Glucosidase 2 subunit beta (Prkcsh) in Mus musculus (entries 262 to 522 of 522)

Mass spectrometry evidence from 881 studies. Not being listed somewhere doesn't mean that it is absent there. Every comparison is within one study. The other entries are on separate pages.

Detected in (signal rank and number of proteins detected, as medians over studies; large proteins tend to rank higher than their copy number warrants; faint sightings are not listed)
ileum	rank 550 of 1600 (3 studies, 410 to 1100)
1-cell embryo	rank 620 of 2000 (2 studies, 490 to 760)
Hoxb8-derived neutrophils	rank 870 of 3900 (1 study)
cerebrospinal fluid	rank 610 of 1900 (4 studies, 560 to 740)
cortex	rank 930 of 4200 (3 studies, 810 to 1400)
lymph node T cells	rank 1200 of 7000 (1 study)
lung endothelial cells	rank 450 of 900 (1 study)
mixed forebrain culture	rank 860 of 3300 (1 study)
N9 microglia	rank 1200 of 6300 (1 study)
B cells	rank 1200 of 6000 (3 studies, 950 to 2800)
CT26 cells	rank 690 of 2100 (1 study)
cecum	rank 990 of 4200 (1 study)
aortic arch	rank 670 of 1900 (2 studies, 620 to 730)
skin	rank 780 of 2600 (4 studies, 540 to 830)
intestinal villus	rank 490 of 1000 (1 study)
retinal progenitor cells	rank 1100 of 4700 (1 study)
induced regulatory T cells	rank 950 of 3800 (1 study)
dorsal root ganglion macrophages	rank 660 of 1900 (1 study)
metaphase II oocytes	rank 630 of 1600 (1 study)
Pfa1 cells	rank 1000 of 4100 (1 study)
forepaw	rank 920 of 3500 (1 study)
striatum	rank 1200 of 5700 (7 studies, 920 to 1800)
thalamus	rank 1500 of 8800 (1 study)
muscle satellite cells	rank 840 of 2700 (1 study)
morula	rank 1100 of 4300 (2 studies, 1000 to 1100)
prefrontal cortex	rank 1200 of 5600 (4 studies, 920 to 2000)
muscle-tendon junction	rank 970 of 3400 (1 study)
lung tumor-derived cells	rank 710 of 1800 (1 study)
bone marrow-derived macrophages (Mus musculus with Mycobacterium avium)	rank 780 of 2100 (1 study)
frontal cortex	rank 1100 of 4200 (3 studies, 850 to 1400)
cerebellum	rank 1000 of 3600 (11 studies, middle half 820 to 1100)
diaphragm	rank 1400 of 6100 (1 study)
2-cell embryo	rank 740 of 1800 (2 studies, 670 to 820)
hippocampus	rank 1200 of 4300 (41 studies, middle half 950 to 1300)
saliva	rank 920 of 2700 (1 study)
8-cell embryo	rank 1100 of 3900 (2 studies, 800 to 1400)
immortalized macrophages	rank 1000 of 3400 (2 studies, 840 to 1200)
back skin dermis	rank 780 of 1900 (1 study)
intestinal crypt (Paneth cell-enriched)	rank 570 of 1000 (1 study)
cecal submucosal edema	rank 820 of 2100 (1 study)
rectus femoris muscle	rank 930 of 2700 (1 study)
hypothalamus	rank 1100 of 3900 (9 studies, middle half 1000 to 1200)
brain	rank 1200 of 4400 (46 studies, middle half 1000 to 1400)
T-cell blasts	rank 1200 of 4100 (1 study)
hippocampal slice culture	rank 790 of 1800 (1 study)
splenic CD4+ T cells	rank 790 of 1700 (1 study)
nucleus accumbens	rank 1200 of 3600 (2 studies, 950 to 1400)
kidney cortex	rank 800 of 1700 (2 studies, 700 to 910)
cerebral cortex	rank 1300 of 4800 (14 studies, middle half 1200 to 1600)
spinal cord	rank 1100 of 3400 (4 studies, 930 to 1600)
muscle	rank 1200 of 3500 (2 studies, 1100 to 1200)
mammary tumor cells	rank 1000 of 2800 (2 studies, 460 to 1600)
blood plasma	rank 990 of 2400 (1 study)
skeletal muscle	rank 1200 of 3300 (13 studies, middle half 980 to 1500)
intestinal smooth muscle	rank 630 of 960 (1 study)
heart left ventricle	rank 1400 of 4600 (4 studies, 720 to 1500)
tear fluid	rank 750 of 1300 (2 studies, 560 to 940)
synovial fluid	rank 920 of 2000 (1 study)
olfactory bulb	rank 1300 of 3600 (3 studies, 1000 to 1400)
ear dermis	rank 950 of 2000 (1 study)
reticulocytes	rank 940 of 1900 (1 study)
left ventricle	rank 1500 of 4900 (4 studies, 1500 to 2100)
mini-oocytes	rank 1700 of 6000 (1 study)
skeletal muscle fibers	rank 900 of 1700 (2 studies, 750 to 1000)
tibialis anterior muscle	rank 1100 of 2500 (2 studies, 800 to 1400)
heart	rank 1400 of 3700 (30 studies, middle half 1100 to 1700)
soleus muscle	rank 1500 of 4500 (6 studies, 780 to 2200)
middle cerebral artery	rank 740 of 1100 (1 study)
right ventricle	rank 1700 of 4900 (3 studies, 1500 to 1800)
ventral tegmental area	rank 1300 of 3200 (1 study)
corpus callosum	rank 1700 of 5100 (2 studies, 1300 to 2100)
mammary xenograft tumor (Homo sapiens with Mus musculus)	rank 2200 of 8100 (1 study)
Pfa1 embryonic fibroblasts	rank 1100 of 1900 (1 study)
heart infarct border zone	rank 1400 of 2900 (1 study)
motor cortex	rank 1200 of 2100 (1 study)
cardiomyocytes	rank 2000 of 5800 (2 studies, 1600 to 2300)
B16-F10 cells	rank 2300 of 7400 (1 study)
embryo head	rank 2300 of 7400 (1 study)
right atrium	rank 2000 of 5500 (2 studies, 1300 to 2800)
kidney (Mus musculus with Mouse kidney parvovirus)	rank 1200 of 2100 (1 study)
gastrocnemius muscle	rank 1700 of 3800 (4 studies, 1400 to 1800)
pancreatic ductal adenocarcinoma xenograft (Homo sapiens with Mus musculus)	rank 1500 of 2800 (1 study)
left atrium	rank 2100 of 5300 (2 studies, 1400 to 2700)
quadriceps muscle	rank 1600 of 3100 (3 studies, 1300 to 1900)
monocytic MDSCs	rank 1300 of 1900 (1 study)
blood myeloid cells	rank 2400 of 6000 (1 study)
aortic root	rank 1600 of 2400 (1 study)
hippocampal graft (Homo sapiens with Mus musculus)	rank 3200 of 7600 (1 study)

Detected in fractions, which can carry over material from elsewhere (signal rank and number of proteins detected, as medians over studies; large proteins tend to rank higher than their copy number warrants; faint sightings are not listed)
small intestinal epithelial cells, membranes	rank 59 of 6400 (1 study)
mesothelial cells, membranes	rank 72 of 6000 (1 study)
cancer-associated fibroblasts, culture medium	rank 100 of 3400 (1 study)
lung, extracellular vesicles	rank 97 of 2600 (1 study)
bone marrow, membranes	rank 190 of 8500 (1 study)
primary hepatocytes, culture medium	rank 120 of 2900 (1 study)
retina outer nuclear layer, outer nuclear layer	rank 150 of 3200 (1 study)
dental epithelium, nucleus	rank 130 of 2000 (1 study)
adipocytes, extracellular vesicles	rank 120 of 1800 (1 study)
hepatic stellate cells, membranes	rank 190 of 3900 (1 study)
RAW264.7 cells, extracellular vesicles	rank 100 of 930 (1 study)
embryonic fibroblasts, membranes	rank 210 of 3700 (1 study)
8661 pancreatic cancer cells, culture medium	rank 200 of 2600 (1 study)
fibroblasts, culture medium	rank 170 of 1900 (2 studies)
small intestinal epithelial cells, cytosol	rank 280 of 4900 (1 study)
SCLC cells, extracellular vesicles	rank 210 of 2300 (1 study)
E0771 LM2 cells, plasma membrane	rank 260 of 3300 (1 study)
hepatic stellate cells, cytosol	rank 260 of 3100 (1 study)
primary myoblasts, cytoplasm	rank 310 of 3800 (1 study)
J774 macrophages, light membranes	rank 300 of 3100 (1 study)
brain, RNA-bound proteins (XRNAX)	rank 140 of 670 (1 study)
3T3-J2 fibroblasts, culture medium	rank 200 of 1100 (1 study)
bone marrow-derived dendritic cells, phagosomes	rank 280 of 2300 (1 study)
brain, extracellular vesicles	rank 280 of 2100 (3 studies, 170 to 820)
Matrigel, extracellular matrix	rank 130 of 460 (1 study)
retina, membranes	rank 400 of 4200 (1 study)
primary hepatocytes, insoluble fraction	rank 290 of 2200 (1 study)
splenic dendritic cells, intracellular compartment	rank 240 of 1500 (1 study)
liver, cytoplasm	rank 520 of 6600 (1 study)
mesothelial cells, cytosol	rank 410 of 4200 (1 study)
bone marrow c-Kit+ cells, culture medium	rank 210 of 1000 (1 study)
pancreatic cancer cell lines, culture medium	rank 170 of 650 (1 study)
9091 pancreatic cancer cells, culture medium	rank 350 of 2700 (1 study)
Engelbreth-Holm-Swarm sarcoma, extracellular matrix	rank 270 of 1600 (1 study)
liver, post-nuclear supernatant	rank 420 of 3800 (1 study)
bone marrow-derived macrophages, phagosomes	rank 330 of 2100 (1 study)
liver, mitochondria	rank 340 of 2100 (6 studies, 230 to 430)
pancreas, soluble fraction	rank 470 of 4000 (1 study)
M1 myeloid leukemia cells, cell surface	rank 230 of 990 (1 study)
gonadal white adipocytes, culture medium	rank 630 of 6900 (1 study)
MIN6 cells, culture medium	rank 250 of 1100 (1 study)
brown adipocytes, mitochondria	rank 440 of 3200 (1 study)
testis, 80S ribosomes	rank 280 of 1300 (1 study)
induced regulatory T cells, cell surface	rank 390 of 2400 (1 study)
embryonic stem cells, cell surface	rank 270 of 1000 (1 study)
placenta, extracellular vesicles	rank 300 of 1200 (1 study)
frontal cortex, synaptosomes	rank 490 of 3000 (1 study)
retina photoreceptor segments, photoreceptor segments	rank 500 of 3000 (1 study)
C2C12 cells, cytoplasm	rank 770 of 6900 (1 study)
cortical cultures, culture medium (Mus musculus with Human alphaherpesvirus 1)	rank 500 of 2600 (1 study)
cortical cultures, culture medium	rank 510 of 2500 (1 study)
kidney, extracted fraction	rank 510 of 2300 (1 study)
iKras PDAC cells, OOPS organic phase	rank 550 of 2600 (1 study)
stem cells, chromatin	rank 720 of 4300 (1 study)
cortical neuron soma, soma	rank 840 of 5800 (1 study)
striatum, synaptosomes	rank 1000 of 7800 (1 study)
MH-S cells, extracellular vesicles	rank 780 of 4300 (1 study)
embryonic stem cells, cytosol	rank 720 of 3300 (1 study)
brain endothelial cells, culture medium	rank 560 of 2000 (1 study)
intestinal organoids, mitochondria	rank 720 of 2700 (1 study)
kidney, nuclear extract	rank 1200 of 7200 (1 study)
inferior colliculus, synaptosome-enriched P2 fraction	rank 970 of 4700 (1 study)
liver, membranes	rank 840 of 3500 (1 study)
brain, membranes	rank 760 of 2800 (2 studies, 260 to 1300)
brain microvessels, microvascular fragments	rank 1400 of 9100 (1 study)
brain, nucleus	rank 800 of 3100 (1 study)
pancreatic cancer cells, culture medium	rank 790 of 2800 (1 study)
embryonic stem cells, nucleus	rank 970 of 4200 (1 study)
cerebral cortex, synaptosomes	rank 1200 of 6400 (2 studies, 1100 to 1300)
lung, nuclear extract	rank 1300 of 7400 (1 study)
cerebral cortex, cytosol	rank 1500 of 8200 (1 study)
astrocytes, culture medium	rank 940 of 3400 (1 study)
hippocampus, synaptosomes	rank 1100 of 4800 (5 studies, 510 to 1300)
cerebellum, synaptic membranes	rank 890 of 3000 (1 study)
hippocampus, cytosol	rank 1500 of 7800 (1 study)
brown adipose tissue, mitochondria	rank 1100 of 4300 (1 study)
bone marrow neutrophils, neutrophil extracellular traps	rank 1200 of 4600 (1 study)
liver, nuclear extract	rank 1400 of 6500 (1 study)
cerebral cortex, synaptoneurosomes	rank 2000 of 8600 (1 study)
bone marrow, cytoplasm	rank 1900 of 7300 (1 study)
embryonic stem cells, chromatin	rank 2300 of 7900 (1 study)

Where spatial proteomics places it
endoplasmic reticulum and golgi apparatus	E14TG2a cells

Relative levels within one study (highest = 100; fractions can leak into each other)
germinal vesicle oocytes 100, metaphase II oocytes 91, 1-cell embryo 62, 2-cell embryo 45, down to 4-cell embryo 21
liver 100, kidney 63, brain 40
lung 100, kidney 38, thymus 37, spleen 36
late 1-cell embryo 100, MII oocytes 91, late 2-cell embryo 70, 4-cell embryo 64, down to morula 23
tendon 100, muscle-tendon junction 28, skeletal muscle 23
liver 100, kidney 71, brain 45
liver 100, kidney 85, subcutaneous white adipose tissue 58, large intestine 58, down to spleen 13
fractions of 4T1 cells: motile vesicles 100, 2800 g pellet 22, blebbisomes 19, large extracellular vesicles 9, down to small extracellular vesicles 1

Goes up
aorta segments of adult male Apoe-/- mice; angiotensin II infusion vs saline: 1.5-fold (n=48)
aorta of Ldlr-deficient mice; high-fat diet vs regular chow diet, 6 months: 1.5-fold (n=4)
primary B cells from mouse lymph nodes; activated vs naive: 1.7-fold (n=3)
B cells purified from lymph nodes of adult C57BL/6 mice; anti-IgM + anti-CD40 + IL-4 (40 h) vs naive: 1.7-fold (n=3)
B cells purified from lymph nodes of adult C57BL/6 mice; anti-IgM + IL-4 (40 h) vs naive: 1.7-fold (n=3)
bone marrow-derived macrophages from mice; LPS (24 h) vs untreated, wild type: 1.8-fold (n=3)
myelin purified from brains of mice; Fa2h knockout vs wild type, at 13 months of age: 1.4-fold (n=3)
crude mitochondrial fraction from brown adipose tissue of adult mice; cold (6 °C) for 7 days vs thermoneutrality (30 °C): 1.5-fold (n=3)
primary CD4+ T cells from mice transduced with an empty vector; CD3/CD28 activation for 24 h vs non-stimulated, empty vector: 1.6-fold (n=4)
primary CD4+ T cells from mice transduced with an empty vector; CD3/CD28 activation for 48 h vs non-stimulated, empty vector: 1.8-fold (n=4)
cochleae of male BALB/c mice vs cochleae of adult male BALB/c mice; neonatal vs normal-hearing adult: 3.2-fold (n=3)
mouse embryonic fibroblasts and early iPSC colonies during reprogramming with Yamanaka factors; CYLD-deficient vs wild-type, day 3 of reprogramming: 1.6-fold (n=3)
conditioned Opti-MEM medium (secretome) of doxycycline-induced Cas9 mouse embryonic fibroblasts; Dmxl1 and Dmxl2 double knockout vs control sgRNA: 4.4-fold (n=5)
mouse E14Tg2a embryonic stem cells; CHIR99021 only (PD0325901 withdrawn) for 1 day vs 2iL: 1.5-fold (n=3)
mouse E14 embryonic stem cells; mTOR inhibitor (48 h) vs untreated: 1.6-fold (n=3)
mouse embryonic stem cell-derived gastruloids; 96 h vs 0 h: 1.5-fold (n=3)
mouse embryonic stem cell-derived gastruloids; 120 h vs 0 h: 1.6-fold (n=3)
heart tissue of mice; heterozygous Chchd10 mutant knock-in vs wild type: 2.7-fold (n=4)
inguinal white adipose tissue of adult male C57BL/6J mice; high-fat diet-induced obesity vs chow-fed control: 2.3-fold (n=5)
mitochondria isolated from liver of adult C3H/HeJ mice; DEN-induced tumor vs saline-treated liver: 2.2-fold (n=8)
mitochondria isolated from liver of adult C3H/HeJ mice; DEN-induced tumor vs nontumor tissue of DEN-treated mice: 2.6-fold (n=9)
liver of C57BL/6N-background mice; Apc/Smad4 intestinal cancer cachexia vs wild-type littermates, males: 1.3-fold (n=2)
peptidisc membrane protein library from liver of mice; high-fat diet with ethanol in drinking water vs untreated: 4.3-fold (n=3)
cytoplasmic fraction of livers from 3-month-old C57BL/6 mice; hepatocyte-specific Atg7 knockout vs control: 2-fold
cytoplasmic fraction of livers from 3-month-old C57BL/6 mice; hepatocyte Atg7 knockout with p62 S351A vs control: 1.7-fold
cytoplasmic fraction of livers from 3-month-old C57BL/6 mice; hepatocyte Atg7 knockout with p62 T352A vs control: 1.9-fold
cultured primary mouse mast cells; IL-4 vs untreated: 1.7-fold (n=4)
cultured primary mouse mast cells; IgE and IL-4 vs untreated: 1.9-fold (n=4)
cultured primary mouse mast cells; IL-4 and IL-33 vs untreated: 1.6-fold (n=4)
matrix vesicles isolated from extracellular matrix of MC3T3-E1 mouse osteoblast cultures; day 21 vs day 7 of osteogenic differentiation: 1.7-fold (n=3)
mouse embryonic fibroblast (MEF) cells; osmotic stress (sucrose 450 mosm/L, 24 h) vs control medium, both mock transfected: 1.5-fold (n=5)
oocytes isolated from mouse ovaries; postnatal day 15 vs day 10: 1.8-fold (n=6)
islets of Langerhans from young adult mice; beta-cell Atg7 knockout vs littermate control: 2-fold (n=3)
right ventricle of mice; Pkp2 conditional knockout vs control: 1.7-fold (n=5)
superior mesenteric artery of 14-week-old mice; smooth muscle-specific LRP1 knockout vs wild type: 1.6-fold (n=4)

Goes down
mouse oocytes and preimplantation embryos; 8-cell embryo vs 4-cell embryo: 2.1-fold (n=3)
secreted proteins in concentrated culture supernatant of mouse 9091 pancreatic cancer cells; trametinib plus nintedanib (3 days) vs untreated: 3-fold (n=3)
secreted proteins in concentrated culture supernatant of mouse 9091 pancreatic cancer cells; trametinib plus nintedanib (7 days) vs untreated: 1.7-fold (n=3)
adipocyte-derived extracellular vesicles from epididymal white adipose tissue of male C57BL/6J mice, isolated by size-exclusion chromatography; obese vs lean mice, SEC-isolated AdEVs: 1.7-fold (n=4)
blastocysts from C57BL/6J female x PWK/PhJ male mice, cultured in vitro from 8-cell embryos vs full-grown oocytes of C57BL/6J female mice; blastocyst vs full-grown oocyte: 2.3-fold (n=2)
mouse embryonic fibroblasts and early iPSC colonies during reprogramming with Yamanaka factors; day 3 vs day 0 of reprogramming, CYLD-deficient: 1.6-fold (n=3)
mouse embryonic stem cells (E14TG2a) differentiated towards epiblast-like cells; 72 h of epiblast-like cell induction vs untreated: 1.6-fold (n=4)
hippocampus of adult male C57BL/6 mice; chronic restraint stress vs no stress, both on Western diet: 2.2-fold (n=8)
neutrophils differentiated from mouse Hoxb8 cells for 4 days vs mouse Hoxb8 cell-derived progenitors, before differentiation; day 4 neutrophils vs day 0 progenitors, control cells: 1.7-fold (n=3)
whole lenses of postnatal day 30 C57BL/6J mice vs whole lenses of postnatal day 1 C57BL/6J mice; postnatal day 30 vs postnatal day 1, wild type: 1.8-fold (n=3)
liver of mice; liver-specific Lonp1 knockout vs wild type: 1.6-fold (n=3)
quiescent primary lung fibroblasts from mice, grown to confluence in culture; 32 °C vs 37 °C, both in 350 mOsm/l medium: 1.5-fold (n=2)
oocyte-like cells (mini-oocytes) induced in culture from mouse embryonic stem cells vs fully grown oocytes collected from ovaries of mice; 4F mini-oocytes (day 21) vs in vivo fully grown oocytes: 2.4-fold (n=3)
oocyte-like cells (mini-oocytes) induced in culture from mouse embryonic stem cells vs fully grown oocytes collected from ovaries of mice; 8F mini-oocytes (day 21) vs in vivo fully grown oocytes: 2.3-fold (n=3)
conditioned medium of cultured pancreatic cancer cells derived from KPCP mouse tumors; BB94 vs DMSO: 1.8-fold (n=3)

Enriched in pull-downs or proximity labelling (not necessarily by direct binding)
streptavidin pull-downs from mouse N2a cells stably expressing myc-APEX2-CCNF; APEX2-CCNF biotinylation with biotin-phenol vs without biotin-phenol: quantified only in with biotin-phenol (n=3)
sciatic nerve axoplasm of mice, pulled down with biotinylated RNA; B2 SINE 5' fragment RNA pull-down vs biotin-only pull-down: 3.9-fold (n=3)
sciatic nerve axoplasm of mice, pulled down with biotinylated RNA; B2 SINE 3' fragment RNA pull-down vs biotin-only pull-down: 3.5-fold (n=3)

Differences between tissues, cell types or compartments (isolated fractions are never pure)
extracellular vesicles from mouse 4T1 breast cancer cells; MoVes vs small EVs: 170-fold higher (n=3)
extracellular vesicles from mouse 4T1 breast cancer cells; MoVes vs large EVs: 9.8-fold higher (n=3)
Mus musculus brain; MDVs vs parental mitochondria, PINK1 wild-type: 3.4-fold higher (n=3)
Mus musculus brain; MDVs vs parental mitochondria, PINK1 knockout: 3.3-fold higher (n=3)
Mus musculus brain; pericentric heterochromatin vs whole nuclei, brain: quantified only in brain nuclei (n=3)
Mus musculus; brain capillary fraction vs whole brain lysate: 1.8-fold higher (n=4)
Mus musculus; isolated brain endothelial cells vs full brain tissue: 3.5-fold higher (n=4)
FACS-sorted cells from mouse embryonic stem cell-derived gastruloids; BFP-positive vs reporter-negative cells: 1.6-fold lower (n=3)
Mus musculus; kidney vs brain: 1.5-fold higher (n=2)
Mus musculus; kidney vs brain: 1.6-fold higher (n=2)
Mus musculus; abscess vs cortex, 4 days post infection: 2.5-fold higher (n=3)
Mus musculus; liver vs brain: 2.5-fold higher (n=2)
Mus musculus liver; pericentric heterochromatin vs whole nuclei, liver: quantified only in liver nuclei (n=3)
Mus musculus; liver vs brain: 2.2-fold higher (n=2)
Mus musculus; lung vs kidney: 2.2-fold higher (n=3)
Mus musculus membranes; lung vs liver: 2.3-fold lower (n=3)
Mus musculus nuclear extract; lung vs liver, ZT7: 2.2-fold higher (n=3)
Mus musculus; sorted mast cells vs total peritoneal exudate cells: 1.9-fold higher (n=6)
Mus musculus; pDC vs cDC2: 1.7-fold higher (n=4)
Mus musculus; podocytes vs endothelial cells: 1.8-fold higher (n=5)
Mus musculus; outer nuclear layer vs photoreceptor segments, in control mice: 3.4-fold higher (n=6)
Mus musculus; epithelial cell-enriched fraction vs whole jejunum tissue: 1.7-fold higher (n=9)
Mus musculus T-cell blasts; exosomes vs parental cell lysate: 1.9-fold higher (n=3)
Mus musculus T-cell blasts; exosomes vs parental cell lysate: 3.7-fold lower (n=3)
soleus muscle of mice, dissected into parts; tendon vs central muscle: 4.5-fold higher (n=4)
soleus muscle of mice, dissected into parts; tendon vs muscle-tendon junction: 3.3-fold higher (n=4)

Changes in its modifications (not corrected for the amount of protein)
S24 phosphorylation (O08795): mouse 3T3-L1 adipocytes differentiated in culture; dexamethasone vs untreated, both insulin-stimulated: 1.8-fold higher (n=4)
T287 O-GalNAc glycosylation (O08795): submandibular gland of six-month-old female mice; Galnt3 knockout vs wild type: 3.4-fold lower (n=2)
T287 O-GalNAc glycosylation (O08795): submandibular gland of six-month-old male mice; Galnt3 knockout vs wild type: 5.8-fold lower (n=2)
T344 O-GalNAc glycosylation (O08795): submandibular gland of six-month-old female mice; Galnt3 knockout vs wild type: 3.9-fold lower (n=2)